**Cricetulus griseus Vps26a, VPS26A**

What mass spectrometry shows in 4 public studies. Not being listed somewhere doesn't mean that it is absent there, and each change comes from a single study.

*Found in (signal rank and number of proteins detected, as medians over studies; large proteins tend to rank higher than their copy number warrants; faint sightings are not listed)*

* CHO-K1 cells  rank 960 of 4400 (3 studies, 950 to 2000)
* CHO cells  rank 560 of 1100 (1 study)
* CHO-K1GS cells  rank 1200 of 4700 (1 study)